Title: Mus musculus Serine/threonine-protein kinase DCLK1 (Dclk1) (entries 1 to 151 of 303)

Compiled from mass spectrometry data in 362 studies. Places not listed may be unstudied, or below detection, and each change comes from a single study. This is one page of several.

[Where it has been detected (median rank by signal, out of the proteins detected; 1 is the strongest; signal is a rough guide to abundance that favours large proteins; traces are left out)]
- cortical neurons (Mus musculus with West Nile virus) | #72 of 4800 (1 study)
- colon tuft cells | #38 of 830 (1 study)
- mixed forebrain culture | #110 of 3300 (1 study)
- cortical neurons | #150 of 4900 (9 studies, middle half 69 to 260)
- cultured hippocampal neurons | #180 of 4400 (1 study)
- hippocampal neurons | #230 of 7300 (2 studies, 200 to 260)
- cortico-hippocampal neurons | #170 of 3800 (1 study)
- primary neurons | #200 of 5000 (2 studies, 150 to 250)
- prefrontal cortex | #250 of 5600 (4 studies, 150 to 440)
- hippocampal slice culture | #150 of 1800 (1 study)
- C2C12 myotubes | #280 of 3800 (3 studies, 270 to 320)
- MIN6 cells | #420 of 8300 (1 study)
- embryonic cerebral cortex | #370 of 6200 (2 studies, 260 to 480)
- cerebral cortex | #370 of 4400 (16 studies, middle half 240 to 520)
- olfactory bulb | #450 of 4800 (2 studies, 260 to 650)
- cortical cultures (Mus musculus with Human alphaherpesvirus 1) | #430 of 4100 (1 study)
- cortical cultures | #470 of 4200 (1 study)
- hippocampus | #480 of 4200 (45 studies, middle half 370 to 640)
- embryo head | #630 of 7400 (1 study)
- brain | #500 of 4400 (47 studies, middle half 330 to 640)
- Paneth cells (Mus musculus with Salmonella enterica) | #520 of 4600 (1 study)
- cortex | #390 of 2500 (5 studies, 210 to 1400)
- inhibitory forebrain neurons | #510 of 3800 (1 study)
- cortical astrocytes | #680 of 6500 (1 study)
- striatum | #610 of 4900 (10 studies, middle half 540 to 760)
- neocortex | #640 of 5100 (1 study)
- forebrain excitatory neurons | #620 of 4700 (1 study)
- neuroblastoma tumor | #830 of 8200 (2 studies, 660 to 990)
- corpus callosum | #650 of 5100 (2 studies, 440 to 860)
- muscle stem cells | #760 of 6900 (1 study)
- motor cortex | #420 of 2100 (1 study)
- cortical projection neurons | #360 of 1400 (1 study)
- dentate gyrus | #610 of 3800 (2 studies, 560 to 660)
- forebrain | #680 of 4700 (2 studies, 350 to 1000)
- neural progenitor cells | #490 of 2400 (1 study)
- frontal cortex | #670 of 4200 (3 studies, 280 to 960)
- skin fibroblasts | #760 of 5400 (1 study)
- Paneth cells | #740 of 4600 (1 study)
- thalamus | #840 of 5200 (2 studies, 810 to 860)
- calvarial osteoblasts | #820 of 4800 (1 study)
- ventral tegmental area | #680 of 3200 (1 study)
- midbrain | #920 of 5100 (1 study)
- neural stem cells | #950 of 5200 (2 studies, 810 to 1100)
- hippocampal CA pyramidal cell layer | #810 of 3800 (1 study)
- dorsal root ganglion | #1200 of 7900 (3 studies, 780 to 1600)
- cochlea | #500 of 1300 (1 study)
- nucleus accumbens | #580 of 1700 (4 studies, 370 to 880)
- medial prefrontal cortex | #700 of 2400 (1 study)
- NIH-3T3 cells | #1000 of 5300 (6 studies, 630 to 2900)
- hypothalamus | #910 of 3900 (9 studies, middle half 810 to 980)
- Renca cells | #450 of 920 (1 study)
- spinal cord stem cell cultures | #1000 of 4900 (1 study)
- brainstem | #1000 of 5000 (2 studies, 460 to 1600)
- diaphragm | #1200 of 6100 (1 study)
- fibroblasts | #1200 of 6400 (2 studies, 970 to 1500)
- sciatic nerve | #1200 of 5500 (6 studies, 780 to 2700)
- spinal cord | #920 of 3300 (5 studies, 550 to 1600)
- dentate gyrus granule cell layer | #1000 of 3700 (1 study)
- neural retina | #1300 of 6200 (2 studies, 1100 to 1600)
- tenocytes | #1300 of 6200 (1 study)
- NCU10K cells | #1100 of 3600 (1 study)
- cerebellum | #1200 of 4500 (10 studies, middle half 880 to 1400)
- Pfa1 embryonic fibroblasts | #830 of 1900 (1 study)
- 3T3-L1 adipocytes | #1100 of 3000 (1 study)
- retina | #1300 of 4500 (9 studies, middle half 1100 to 1500)
- late 2-cell embryo | #1400 of 5200 (2 studies, 770 to 2100)
- caudate putamen | #780 of 1500 (1 study)
- cancer-associated fibroblasts | #1500 of 5500 (1 study)
- C2C12 cells | #1700 of 6100 (2 studies, 1500 to 1800)
- astrocytes | #1800 of 6800 (2 studies, 750 to 2800)
- pericytes | #1500 of 5000 (1 study)
- embryonic fibroblasts | #1800 of 5900 (22 studies, middle half 1300 to 2400)
- blood plasma | #1100 of 2400 (1 study)
- MII oocytes | #1700 of 5200 (2 studies, 950 to 2400)
- full-grown oocytes | #1500 of 4200 (1 study)
- suprachiasmatic nucleus | #950 of 1500 (1 study)
- primary myoblasts | #1800 of 5000 (2 studies, 1500 to 2000)
- late 1-cell embryo | #1800 of 5200 (2 studies, 1100 to 2600)
- peripheral nerve | #1400 of 2900 (1 study)
- B16 cells | #1900 of 5600 (1 study)
- tail tendon | #1200 of 2300 (1 study)
- CLU177 cells | #1600 of 4100 (1 study)
- medial forebrain bundle | #1000 of 1500 (1 study)
- lung tumor | #2000 of 5500 (1 study)
- C2C12 myoblasts | #1100 of 1700 (1 study)
- B16-F10 cells | #2400 of 7400 (1 study)
- brain endothelial cells | #1900 of 4300 (3 studies, 1600 to 3000)
- intestinal crypts | #1900 of 4100 (1 study)
- gastric epithelial cells | #1900 of 4400 (1 study)
- circle of Willis | #1900 of 4000 (1 study)
- muscle satellite cells | #1600 of 2700 (1 study)
- TtT/GF cells | #1400 of 2000 (1 study)
- MPC3 cells | #1600 of 2500 (1 study)
- epididymal white adipose tissue | #2400 of 5500 (2 studies, 2000 to 2800)
- spleen | #2900 of 7500 (9 studies, middle half 2500 to 3800)
- Purkinje cells | #1700 of 2600 (1 study)
- microglia | #2300 of 4600 (4 studies, 1600 to 3900)
- lymph node fibroblastic reticular cells | #1800 of 2800 (1 study)
- spinal cord neural stem cells | #2500 of 5400 (1 study)
- gonadal white adipocytes | #3000 of 7600 (1 study)
- forepaw | #2100 of 3500 (1 study)
- proximal colon | #2800 of 5900 (1 study)
- skeletal muscle | #3300 of 7500 (2 studies, 3000 to 3500)
- paw skin | #3200 of 6900 (2 studies, 3000 to 3500)
- distal colon | #3000 of 6000 (1 study)
- cardiac outflow tract | #3200 of 6200 (1 study)
- Pfa1 cells | #2600 of 4100 (1 study)
- visceral adipose tissue | #3800 of 8700 (1 study)
- intestine | #3400 of 6200 (2 studies, 3000 to 3800)
- thoracic aorta | #3800 of 7900 (1 study)
- ileum | #3400 of 6100 (1 study)
- skin | #3300 of 5500 (2 studies, 1200 to 5400)
- kidney | #4100 of 8200 (3 studies, 2800 to 4500)
- colon | #4300 of 8800 (3 studies, 2800 to 5000)
- Neuro-2a cells | #4000 of 7200 (2 studies, 3100 to 4900)
- subcutaneous white adipose tissue | #4200 of 6900 (2 studies, 3900 to 4400)
- head | #3800 of 5800 (1 study)
- stomach | #4400 of 7700 (3 studies, 3700 to 5200)
- large intestine | #4300 of 7300 (1 study)
- lung | #4000 of 6300 (5 studies, 2200 to 5800)
- hippocampal graft (Homo sapiens with Mus musculus) | #4600 of 7600 (1 study)
- subcutaneous adipose tissue | #5000 of 8700 (1 study)
- cultured microglia | #4500 of 7000 (1 study)
- lung fibroblasts | #4700 of 7100 (1 study)
- colon epithelial cells | #5000 of 7700 (1 study)
- somites | #5300 of 7800 (1 study)
- bone marrow-derived macrophages | #5400 of 7800 (1 study)
- posterior presomitic mesoderm | #5400 of 7800 (1 study)

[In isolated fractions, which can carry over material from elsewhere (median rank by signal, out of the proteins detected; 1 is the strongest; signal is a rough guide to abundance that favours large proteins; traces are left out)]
- cortical neurons, axons | #120 of 1100 (1 study)
- hippocampus, autophagic vesicles | #170 of 1800 (1 study)
- cerebral cortex, synaptoneurosomes | #320 of 5500 (2 studies, 240 to 400)
- hippocampus, FACS-sorted mossy fiber synaptosomes | #230 of 2400 (1 study)
- brain, synaptoneurosomes | #310 of 4300 (1 study)
- brain, synaptic vesicles | #270 of 3100 (1 study)
- cerebral cortex, synaptosomes | #420 of 6400 (2 studies, 180 to 650)
- cortical cultures, culture medium (Mus musculus with Human alphaherpesvirus 1) | #280 of 2600 (1 study)
- brain, membranes | #370 of 3900 (3 studies, 280 to 720)
- cortical neurons, membranes | #260 of 1900 (1 study)
- cerebral cortex, cytosol | #560 of 8200 (1 study)
- hippocampus, cytosol | #560 of 7800 (1 study)
- cortical cultures, culture medium | #320 of 2500 (1 study)
- prefrontal cortex, synaptic membranes | #400 of 3100 (1 study)
- cerebral cortex, synaptic fraction | #300 of 1700 (1 study)
- hippocampus, synaptic membranes | #430 of 2900 (1 study)
- hippocampus, synaptosomes | #660 of 4800 (5 studies, 210 to 1000)
- spinal cord, insoluble fraction | #600 of 3800 (1 study)
- synaptosomes | #540 of 3000 (1 study)
- brain, pericentric heterochromatin | #530 of 2800 (1 study)
- striatum, synaptic membranes | #580 of 2700 (2 studies, 480 to 680)
- brain, synaptosomes | #510 of 1800 (1 study)
- inferior colliculus, synaptosome-enriched P2 fraction | #830 of 4700 (1 study)